Homo sapiens NLRP11 (NACHT, LRR and PYD domains-containing protein 11) [P59045]

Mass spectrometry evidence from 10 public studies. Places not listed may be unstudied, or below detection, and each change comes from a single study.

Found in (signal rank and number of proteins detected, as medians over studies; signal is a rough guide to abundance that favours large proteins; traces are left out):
  oocytes [rank 12 of 1900 (1 study)]
  germinal vesicle oocytes [rank 46 of 6000 (1 study)]
  2-cell embryo [rank 49 of 6100 (1 study)]
  blastocyst [rank 67 of 5800 (1 study)]
  embryo [rank 780 of 1200 (1 study)]
  Ramos cells [rank 3000 of 5500 (2 studies, 2700 to 3300)]
  RC-K8 cells [rank 3900 of 7800 (1 study)]
  cultured cancer cells [rank 5800 of 8300 (1 study)]

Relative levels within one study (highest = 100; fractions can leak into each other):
  TANOUE cells 100, MN-60 cells 83, 380 cells 13, NALL-1 cells 11, down to ALL-SIL cells 3

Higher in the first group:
  human OPM2 multiple myeloma cells | 3 nM carfilzomib (16 h) vs DMSO | 1.6-fold (n=3)

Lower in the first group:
  human OCI-Ly7 diffuse large B cell lymphoma cells | EZH2 inhibitor vs DMSO | 1.9-fold (n=4)